# Histone 24 (his-24), Caenorhabditis elegans [P10771]

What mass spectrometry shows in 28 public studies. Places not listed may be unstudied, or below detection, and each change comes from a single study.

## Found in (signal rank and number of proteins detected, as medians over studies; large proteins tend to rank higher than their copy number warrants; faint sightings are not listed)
* whole body; no. 800 of 5100 (8 studies, middle half 430 to 1200)
* whole animal; no. 860 of 5000 (3 studies, 860 to 1400)
* L4 larva; no. 960 of 3800 (2 studies, 950 to 970)
* whole organism; no. 1400 of 4100 (6 studies, 190 to 1700)
* young adult; no. 1600 of 5200 (2 studies, 680 to 2500)
* adult worm; no. 1100 of 2100 (1 study)
* whole worm; no. 940 of 1400 (1 study)
* larva; no. 1500 of 3300 (1 study)
* embryo; no. 1100 of 1900 (1 study)
* dauer larva; no. 1500 of 3100 (1 study)

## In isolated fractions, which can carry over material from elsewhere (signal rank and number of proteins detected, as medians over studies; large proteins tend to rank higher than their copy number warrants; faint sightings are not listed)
* larva, soluble fraction; no. 200 of 790 (1 study)
* whole animal, insoluble fraction; no. 560 of 3900 (1 study)
* whole animal, polysomes; no. 580 of 2900 (1 study)
* whole-animal lysate, insoluble fraction; no. 750 of 2700 (1 study)
* whole-animal lysate, soluble fraction; no. 1000 of 4000 (1 study)

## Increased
* insoluble protein aggregates from Caenorhabditis elegans; day 6 vs day 0, wild type: 3-fold (n=3)
* whole Caenorhabditis elegans worms; ufd-3 mutant vs wild type: 1.9-fold (n=3)
* soluble fraction of lysate from non-synchronized hsp-17 deletion Caenorhabditis elegans heated at 37 °C; added Sip1 vs no added chaperone: 1.7-fold (n=4)
* whole adult Caenorhabditis elegans worms fed E. coli HT115; adult day 12 vs adult day 2, both control RNAi: 7.4-fold (n=5)

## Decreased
* single whole adult Caenorhabditis elegans worms; adult day 10 vs adult day 1: 3.8-fold (n=10)
* single whole adult Caenorhabditis elegans worms; adult day 5 vs adult day 1: 2.4-fold (n=11)
* single whole adult Caenorhabditis elegans worms; adult day 10 vs adult day 5: 1.7-fold (n=10)
* whole adult C. elegans worms; day 5 vs day 1 of adulthood, wild type: 3-fold (n=4)
* whole adult C. elegans worms; day 15 vs day 1 of adulthood, wild type: 1.6-fold (n=4)
* whole adult C. elegans worms; daf-2(e1370) vs wild type, both at day 15 of adulthood: 2-fold (n=4)
* whole adult Caenorhabditis elegans worms fed E. coli HT115; tif-1A RNAi vs control RNAi at adult day 12: 1.7-fold (n=5)

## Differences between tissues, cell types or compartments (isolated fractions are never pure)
* Caenorhabditis elegans; gonad vs intestine, tissue pooled from five worms: quantified only in intestine, 5 worms (n=4)